# Triticum aestivum LOC123077540 valine--tRNA ligase

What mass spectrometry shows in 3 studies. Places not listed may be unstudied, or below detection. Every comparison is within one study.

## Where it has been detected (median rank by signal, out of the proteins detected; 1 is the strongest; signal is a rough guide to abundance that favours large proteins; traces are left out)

• root  no. 660 of 6100 (1 study)
• leaf  no. 1000 of 4100 (1 study)
• sourdough bread (microbial community with Triticum aestivum)  no. 1200 of 1800 (1 study)

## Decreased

• drought (20% PEG-6000, 8 days) vs control [leaves of hydroponically grown wheat seedlings (cultivar Leningradskaya 6)]: 1.4x (n=3)